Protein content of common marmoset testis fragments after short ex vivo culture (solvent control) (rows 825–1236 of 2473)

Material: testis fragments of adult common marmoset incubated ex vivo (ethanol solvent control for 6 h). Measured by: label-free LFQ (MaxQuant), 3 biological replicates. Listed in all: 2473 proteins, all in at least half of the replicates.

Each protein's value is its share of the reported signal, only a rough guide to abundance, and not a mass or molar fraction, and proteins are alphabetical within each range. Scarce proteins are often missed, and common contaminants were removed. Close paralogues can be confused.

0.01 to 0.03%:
A0A8I3WHM7 (Cytoskeleton-associated protein 2 C-terminal domain-containing protein); A0A8I3WQS5 (Lymphocyte antigen 6 family member K); A0A8I3WUE1 (Large ribosomal subunit protein eL42); ABCF1 (ATP-binding cassette sub-family F member 1 isoform a); ABRACL (Costars family protein ABRACL); ACAA2 (Acetyl-CoA acyltransferase 2); ACADVL (Very long-chain specific acyl-CoA dehydrogenase, mitochondrial); ACAT2 (Acetyl-CoA acetyltransferase 2); ACBD3 (Acyl-CoA binding domain containing 3); ACE (Angiotensin-converting enzyme); ACOT9 (Acyl-CoA thioesterase 9); ACP1 (Low molecular weight phosphotyrosine protein phosphatase); ACR (Acrosin).
ACTL6A (Actin like 6A); ADD1 (Alpha-adducin isoform c); ADH5 (S-(hydroxymethyl)glutathione dehydrogenase); ADI1 (Acireductone dioxygenase); AHCYL2 (Adenosylhomocysteinase); AHSA1 (Activator of 90 kDa heat shock protein ATPase homolog 1); AIMP2 (Aminoacyl tRNA synthase complex-interacting multifunctional protein 2); AKR7A2 (Aflatoxin B1 aldehyde reductase member 2); ALDH1B1 (Aldehyde dehydrogenase X, mitochondrial); ANP32B (Acidic leucine-rich nuclear phosphoprotein 32 family member); AP1B1 (AP complex subunit beta); AP2M1 (AP-2 complex subunit mu); APEH (Acylamino-acid-releasing enzyme).
APEX1 (DNA-(apurinic or apyrimidinic site) endonuclease); APOA1BP (NAD(P)H-hydrate epimerase); ARCN1 (Coatomer subunit delta); ARL6IP1 (ADP-ribosylation factor-like protein 6-interacting protein 1); ARL6IP5 (PRA1 family protein); ARL8A (ADP ribosylation factor like GTPase 8A); ARPC2 (Arp2/3 complex 34 kDa subunit); ARPC4 (Actin-related protein 2/3 complex subunit 4); ASPH (Aspartate beta-hydroxylase); ASS1 (Argininosuccinate synthase); ATAD3A (ATPase family AAA domain-containing protein 3A isoform 2); ATL3 (Atlastin GTPase 3); ATP13A1 (Putative cation-transporting ATPase 13A1).
ATP5D (ATP synthase F1 subunit delta); ATP6V1E1 (V-type proton ATPase subunit E 1); ATP6V1G1 (V-type proton ATPase subunit G); B2M (Beta-2-microglobulin); BAG6 (Large proline-rich protein BAG6); BCAT2 (Branched-chain-amino-acid aminotransferase); BLMH (Bleomycin hydrolase); BLVRA (Biliverdin reductase A); BPNT1 (3(2),5-bisphosphate nucleotidase 1); BZW1 (Basic leucine zipper and W2 domains 1); C10orf116 (Adipogenesis regulatory factor); C3 (Complement C3); CABP1 (Calcium binding protein 1).
CAMK2B (calcium/calmodulin-dependent protein kinase); CAND2 (Cullin-associated NEDD8-dissociated protein 2 isoform 1); CAPN2 (Calpain-2 catalytic subunit); CAPNS1 (Calpain small subunit 1); CARHSP1 (Calcium-regulated heat stable protein 1); CAV1 (Caveolin-1); CBR1 (Carbonyl reductase (NADPH)); CBX1 (Chromobox 1); CBY2 (Protein chibby homolog 2); CD34 (Hematopoietic progenitor cell antigen CD34 isoform a); CD59 (CD59 glycoprotein); CD81 (Tetraspanin); CDC37 (Hsp90 co-chaperone Cdc37).
CDC42 (Cell division control protein 42 homolog); CDK1 (Cyclin dependent kinase 1); CETN1 (Centrin 1); CHMP4B (Charged multivesicular body protein 4b); CIAPIN1 (Anamorsin); CKAP4 (Cytoskeleton-associated protein 4); CLCC1 (Chloride channel CLIC-like protein 1); CLPTM1 (CLPTM1 regulator of GABA type A receptor forward trafficking); CLTA (Clathrin light chain); CMBL (Carboxymethylenebutenolidase homolog); CNPY3 (Protein canopy homolog 3); COPB1 (Coatomer subunit beta); COPE (Coatomer subunit epsilon).
COPG1 (Coatomer subunit gamma); COPS2 (COP9 signalosome complex subunit 2); COPS3 (COP9 signalosome complex subunit 3); COPS6 (COP9 signalosome complex subunit 6); COPS8 (COP9 signalosome complex subunit 8); CORO1B (Coronin); COX6C (Cytochrome c oxidase subunit 6C); CPQ (Carboxypeptidase Q); CRELD2 (protein disulfide-isomerase); CRK (Adapter molecule crk); CRYBG3 (Crystallin beta-gamma domain containing 3); CRYM (Ketimine reductase mu-crystallin); CSDE1 (Cold shock domain containing E1).
CSNK2A1 (non-specific serine/threonine protein kinase); CSTF2T (Cleavage stimulation factor subunit 2 tau variant); CTNNB1 (Catenin beta-1); CTNND1 (Catenin delta 1); CTSA (Carboxypeptidase); CUL2 (Cullin 2); CYCS (Cytochrome c); CYFIP1 (Cytoplasmic FMR1-interacting protein); DAZAP1 (RRM domain-containing protein); DAZL (Deleted in azoospermia-like); DCTN2 (Dynactin subunit 2); DDX5 (Probable ATP-dependent RNA helicase DDX5); DECR2 (Peroxisomal 2,4-dienoyl-CoA reductase [(3E)-enoyl-CoA-producing]).
DGLUCY (D-glutamate cyclase); DHX15 (RNA helicase); DKKL1 (Dickkopf like acrosomal protein 1); DNAJC3 (DnaJ homolog subfamily C member 3); DNM1L (Dynamin-1-like protein); DPEP3 (Dipeptidase 3); DPP3 (Dipeptidyl peptidase 3); DPP7 (Dipeptidyl peptidase 7); DPYSL3 (Dihydropyrimidinase-related protein 3 isoform 2); DSTN (Destrin); DYNC1I2 (Cytoplasmic dynein 1 intermediate chain 2 isoform 3); DYNC1LI1 (Dynein light intermediate chain); ECH1 (Delta(3,5)-Delta(2,4)-dienoyl-CoA isomerase, mitochondrial).
ECPAS (Ecm29 proteasome adaptor and scaffold); EDC4 (Enhancer of mRNA-decapping protein 4); EEF1AKMT3 (Elongation factor Ts, mitochondrial); EIF3E (Eukaryotic translation initiation factor 3 subunit E); EIF3F (Eukaryotic translation initiation factor 3 subunit F); EIF3I (Eukaryotic translation initiation factor 3 subunit I); EIF3L (Eukaryotic translation initiation factor 3 subunit L); EIF4B (Eukaryotic translation initiation factor 4B); EIF4E (Eukaryotic translation initiation factor 4E); EIF4G2 (Eukaryotic translation initiation factor 4 gamma 2); EIF5B (Eukaryotic translation initiation factor 5B); EIF6 (Eukaryotic translation initiation factor 6); ERGIC1 (Endoplasmic reticulum-golgi intermediate compartment 1).
ESPN (Espin); ESYT1 (Extended synaptotagmin 1); ETF1 (Eukaryotic peptide chain release factor subunit 1); EZR (Ezrin); F11R (Junctional adhesion molecule A); F7H0H7 (Membrane cofactor protein); FAM169A (Family with sequence similarity 169 member A); FBL (Fibrillarin); FBLN2 (Fibulin 2); FCSK (Fucose kinase); FDX1 (Adrenal ferredoxin); FERMT2 (FERM domain containing kindlin 2); FGA (Fibrinogen alpha chain).
FH (Fumarate hydratase, mitochondrial); FKBP10 (peptidylprolyl isomerase); FKBP2 (peptidylprolyl isomerase); FKBP3 (peptidylprolyl isomerase); FN1 (Fibronectin); FUCA1 (Alpha-L-fucosidase); GAA (Lysosomal alpha-glucosidase); GAPDHS (Glyceraldehyde-3-phosphate dehydrogenase); GFPT1 (glutamine--fructose-6-phosphate transaminase (isomerizing)); GHDC (GH3 domain containing); GLA (Alpha-galactosidase); GLG1 (Golgi apparatus protein 1); GLIPR1 (GLI pathogenesis related 1).
GLOD4 (Glyoxalase domain containing 4); GMFB (Glia maturation factor); GML (UPAR/Ly6 domain-containing protein); GNPDA1 (Glucosamine-6-phosphate isomerase); GNS (N-acetylglucosamine-6-sulfatase); GORASP2 (Golgi reassembly stacking protein 2); GPS1 (COP9 signalosome complex subunit 1 isoform 1); GPT2 (alanine transaminase); GPX1 (Glutathione peroxidase 1); GRB2 (Growth factor receptor bound protein 2); GSS (Glutathione synthetase); GTSF1 (Gametocyte specific factor 1); GUSB (Beta-glucuronidase).
H6PD (GDH/6PGL endoplasmic bifunctional protein); HARS (Histidine--tRNA ligase, cytoplasmic); HCFC1 (Host cell factor 1); HDAC2 (Histone deacetylase 2); HK1 (hexokinase); HMGN5 (High mobility group nucleosome binding domain 5); HMOX2 (Heme oxygenase); HN1 (Hematological and neurological expressed 1 protein isoform 1); HNRNPA0 (Heterogeneous nuclear ribonucleoprotein A0); HNRNPAB (Heterogeneous nuclear ribonucleoprotein A/B); HNRNPH3 (Heterogeneous nuclear ribonucleoprotein H3 isoform b); HPCAL1 (Hippocalcin-like protein 1); HSBP1 (Heat shock factor-binding protein 1).
HSD17B10 (3-hydroxyacyl-CoA dehydrogenase type-2 isoform 1); IARS2 (isoleucine--tRNA ligase); ILVBL (2-hydroxyacyl-CoA lyase 2); IQGAP1 (IQ motif containing GTPase activating protein 1); KDSR (3-dehydrosphinganine reductase); KLC1 (Kinesin light chain); KPNA2 (Importin subunit alpha); KPNA3 (Importin subunit alpha); KPNA4 (Importin subunit alpha); KPNA6 (Importin subunit alpha); LACTB2 (Endoribonuclease LACTB2); LANCL1 (Glutathione S-transferase LANCL1); LASP1 (LIM and SH3 domain protein 1).
LGALS3 (Galectin); LOC100387657 (Eukaryotic translation initiation factor 3 subunit C); LOC100390933 (Cytochrome c oxidase copper chaperone); LOC100406481 (Cytochrome b-c1 complex subunit 6); LOC100407750 (Heterogeneous nuclear ribonucleoprotein H3); LOC100410505 (EF-hand domain-containing protein); LOC100412791 (Mitochondrial-processing peptidase subunit beta); LOC100415625 (60S ribosomal protein L32); LOC108591274 (Large ribosomal subunit protein eL31); LOC108593630 (60S ribosomal protein L29); LOC118151161 (GAGE domain-containing protein); LPP (LIM domain containing preferred translocation partner in lipoma); LRP1 (Prolow-density lipoprotein receptor-related protein 1).
LRRC47 (Leucine rich repeat containing 47); LTA4H (Leukotriene A(4) hydrolase); LUC7L2 (LUC7 like 2, pre-mRNA splicing factor); LYPD4 (LY6/PLAUR domain containing 4); LYPLA1 (Acyl-protein thioesterase 1); MACROD1 (O-acetyl-ADP-ribose deacetylase MACROD1); MAP1B (Microtubule associated protein 1B); MAPK1 (Mitogen-activated protein kinase); MAPK3 (Mitogen-activated protein kinase); MARCKSL1 (MARCKS-related protein); MARS (Methionine--tRNA ligase, cytoplasmic); MAT2A (S-adenosylmethionine synthase); MECP2 (Methyl-CpG-binding protein 2).
MPI (Mannose-6-phosphate isomerase); MRPL12 (39S ribosomal protein L12, mitochondrial); MSH2 (DNA mismatch repair protein); MSH6 (DNA mismatch repair protein); MTHFD1L (formate--tetrahydrofolate ligase); MYEF2 (Myelin expression factor 2); MYLK (Myosin light chain kinase, smooth muscle); MYO1C (Unconventional myosin-Ic isoform a); NACA (Nascent polypeptide-associated complex subunit alpha isoform b); NAXD (ATP-dependent (S)-NAD(P)H-hydrate dehydratase); NCOA5 (Nuclear receptor coactivator 5); NDRG1 (Protein NDRG1); NDRG4 (NDRG family member 4).
NDUFA10 (NADH dehydrogenase [ubiquinone] 1 alpha subcomplex subunit 10, mitochondrial); NDUFA5 (NADH dehydrogenase [ubiquinone] 1 alpha subcomplex subunit 5); NDUFA9 (NADH dehydrogenase [ubiquinone] 1 alpha subcomplex subunit 9, mitochondrial); NDUFB9 (NADH dehydrogenase [ubiquinone] 1 beta subcomplex subunit 9); NDUFS3 (NADH dehydrogenase [ubiquinone] iron-sulfur protein 3, mitochondrial); NDUFS6 (NADH dehydrogenase [ubiquinone] iron-sulfur protein 6, mitochondrial); NDUFV2 (NADH dehydrogenase [ubiquinone] flavoprotein 2, mitochondrial); NECTIN2 (Nectin cell adhesion molecule 2); NHP2L1 (Ribonucloprotein); NIPSNAP1 (Nipsnap homolog 1); NME2 (Nucleoside diphosphate kinase); NOP58 (Nucleolar protein 58); NT5DC3 (5-nucleotidase domain containing 3).
NUCB1 (Nucleobindin-1); NUDT11 (diphosphoinositol-polyphosphate diphosphatase); NUDT21 (Cleavage and polyadenylation specificity factor subunit 5); NUP133 (Nuclear pore complex protein Nup133); NUP155 (Nuclear pore complex protein Nup155 isoform 1); NUP205 (Nuclear pore complex protein Nup205); NUP210 (Nuclear pore membrane glycoprotein 210); NUP214 (Nuclear pore complex protein Nup214); NUP88 (Nucleoporin 88); NUP98 (Nuclear pore complex protein Nup98-Nup96); OARD1 (O-acetyl-ADP-ribose deacetylase C6orf130); OGN (Mimecan); OPLAH (5-oxoprolinase, ATP-hydrolysing).
PA2G4 (Proliferation-associated 2G4); PABPC4 (Polyadenylate-binding protein); PCCA (Propionyl-CoA carboxylase alpha chain, mitochondrial); PCCB (Propionyl-CoA carboxylase beta chain, mitochondrial); PCM1 (Pericentriolar material 1 protein); PCNA (Proliferating cell nuclear antigen); PDCD5 (Programmed cell death protein 5); PDHX (Dihydrolipoamide acetyltransferase component of pyruvate dehydrogenase complex); PDPR (Pyruvate dehydrogenase phosphatase regulatory subunit); PDXDC1 (Pyridoxal dependent decarboxylase domain containing 1); PDXK (Pyridoxal kinase); PFDN2 (Prefoldin subunit 2); PGLS (6-phosphogluconolactonase).
PIP4K2C (Phosphatidylinositol 5-phosphate 4-kinase type-2 gamma); PLAA (Phospholipase A-2-activating protein); PLCD1 (Phosphoinositide phospholipase C); PMPCA (Alpha-MPP); PNMA5 (PNMA family member 5); POR (NADPH--cytochrome P450 reductase); PPME1 (Protein phosphatase methylesterase 1); PPP5C (Serine/threonine-protein phosphatase); PRAF2 (PRA1 family protein); PRKACA (cAMP-dependent protein kinase catalytic subunit alpha); PRKAR2B (Protein kinase cAMP-dependent type II regulatory subunit beta); PRKCDBP (Caveolae associated protein 3); PRM2 (Protamine-2).
PRMT1 (type I protein arginine methyltransferase); PRMT5 (Protein arginine N-methyltransferase 5); PRPS2 (Ribose-phosphate pyrophosphokinase 2); PSMA2 (Proteasome subunit alpha type); PSMA3 (Proteasome subunit alpha type); PSMB1 (Proteasome subunit beta); PSMB2 (Proteasome subunit beta); PSMB3 (Proteasome subunit beta); PSMC1 (26S protease regulatory subunit 4); PSMD10 (Proteasome 26S subunit, non-ATPase 10); PSMD12 (26S proteasome non-ATPase regulatory subunit 12 isoform 1); PSMD5 (26S proteasome non-ATPase regulatory subunit 5); PSMD7 (26S proteasome non-ATPase regulatory subunit 7).
PSME1 (Proteasome activator complex subunit 1); PSME2 (Proteasome activator complex subunit 2); PTMA (Prothymosin alpha); PTPN1 (Tyrosine-protein phosphatase non-receptor type); PYCR2 (Pyrroline-5-carboxylate reductase); QARS (glutamine--tRNA ligase); RAB5C (Ras-related protein Rab-5C); RALY (RNA-binding protein Raly isoform 2); RBM25 (RNA-binding protein 25); RBM8A (RNA-binding protein 8A); RBX1 (E3 ubiquitin-protein ligase RBX1); RCN1 (Reticulocalbin-1); RDX (Radixin).
RHOG (Rho-related GTP-binding protein RhoG); RNF17 (Ring finger protein 17); RPL10 (Large ribosomal subunit protein uL16); RPL15 (Ribosomal protein L15); RPL19 (Ribosomal protein L19); RPL24 (Ribosomal protein L24); RPL27 (60S ribosomal protein L27); RPL35 (Large ribosomal subunit protein uL29); RPL36 (60S ribosomal protein L36); RPS13 (Small ribosomal subunit protein uS15); RPS15 (40S ribosomal protein S15); RPS15A (40S ribosomal protein S15a); RPS16 (Small ribosomal subunit protein uS9).
RPS17 (40S ribosomal protein S17); RPS21 (40S ribosomal protein S21); RPS25 (40S ribosomal protein S25); RPS5 (Ribosomal protein S5); RPS9 (Small ribosomal subunit protein uS4); RSL1D1 (Ribosomal L1 domain-containing protein 1); SACM1L (Phosphatidylinositol-3-phosphatase SAC1); SART3 (Spliceosome associated factor 3, U4/U6 recycling protein); SCFD1 (Sec1 family domain containing 1); SCO1 (Protein SCO1 homolog, mitochondrial); SCRN1 (Secernin 1); SDF4 (45 kDa calcium-binding protein); SEC13 (Protein SEC13 homolog).
SEC23IP (SEC23-interacting protein); SEC24C (Protein transport protein Sec24C); SEC31A (Protein transport protein Sec31A); SELENBP1 (Methanethiol oxidase); SELENOF (Selenoprotein F); SEPHS1 (Selenide, water dikinase 1); SERPINH1 (Serpin H1); SETX (Senataxin); SF1 (Splicing factor 1); SF3A1 (Splicing factor 3a subunit 1); SF3A3 (Splicing factor 3A subunit 3); SGPL1 (sphinganine-1-phosphate aldolase); SH3BGRL3 (SH3 domain-binding glutamic acid-rich-like protein).
SH3GLB1 (Endophilin-B1); SHCBP1L (SHC binding and spindle associated 1 like); SLC16A1 (Solute carrier family 16 member 1); SLC25A12 (Calcium-binding mitochondrial carrier protein Aralar1); SLC25A5 (ADP/ATP translocase); SMOC1 (SPARC-related modular calcium-binding protein 1 isoform 2); SND1 (Staphylococcal nuclease domain-containing protein); SNRPN (Small nuclear ribonucleoprotein-associated protein); SNX2 (Sorting nexin-2); SPA17 (Sperm surface protein Sp17); SPINK2 (Serine protease inhibitor Kazal-type 2 isoform 2); SPTLC1 (Serine palmitoyltransferase 1); SRP14 (Signal recognition particle 14 kDa protein).
SRP9 (Signal recognition particle 9 kDa protein); SSBP1 (Single-stranded DNA-binding protein); SSRP1 (FACT complex subunit SSRP1); STIM1 (Stromal interaction molecule 1); STT3A (Dolichyl-diphosphooligosaccharide--protein glycosyltransferase subunit STT3A); SUN2 (SUN domain-containing protein 2 isoform b); SUPT16H (FACT complex subunit); SUPT5H (Transcription elongation factor SPT5); SYCE2 (Synaptonemal complex central element protein 2); SYPL1 (Synaptophysin like 1); TCEA1 (Transcription elongation factor); TDRD6 (Tudor domain containing 6); TFG (Protein TFG isoform 2).
THRAP3 (Thyroid hormone receptor associated protein 3); THUMPD1 (THUMP domain containing 1); TIMM9 (Mitochondrial import inner membrane translocase subunit); TKFC (Triokinase/FMN cyclase); TMED7 (Transmembrane emp24 domain-containing protein 7); TMED9 (Transmembrane p24 trafficking protein 9); TMEM205 (Transmembrane protein 205); TMEM43 (Transmembrane protein 43); TMX3 (Thioredoxin related transmembrane protein 3); TNS1 (Tensin 1); TOM1L2 (Target of myb1 like 2 membrane trafficking protein); TPD52L2 (TPD52 like 2); TPPP2 (Tubulin polymerization-promoting protein family member 2).
TRA2B (Transformer 2 beta homolog); TRAPPC3 (Trafficking protein particle complex subunit); TRIP13 (Pachytene checkpoint protein 2 homolog); TSPYL5 (Testis-specific Y-encoded-like protein 5); TXN (Thioredoxin); TXNL1 (Thioredoxin like 1); TXNRD1 (thioredoxin-disulfide reductase); U2AF1 (Splicing factor U2AF 35 kDa subunit isoform a); UBA3 (NEDD8-activating enzyme E1 catalytic subunit); UBAP2L (Ubiquitin-associated protein 2-like isoform b); UBE2M (NEDD8-conjugating enzyme Ubc12); UBQLN1 (Ubiquilin 1); UBR4 (E3 ubiquitin-protein ligase UBR4).
UBXN1 (UBX domain protein 1); USMG5 (ATP synthase membrane subunit K, mitochondrial); VAMP3 (Vesicle-associated membrane protein 3); VPS26A (VPS26, retromer complex component A); VPS29 (Vacuolar protein sorting-associated protein 29); VSIG1 (V-set and immunoglobulin domain-containing protein 1); WDR5 (WD repeat-containing protein 5); XPNPEP1 (X-prolyl aminopeptidase 1); YBX3 (Y-box binding protein 3).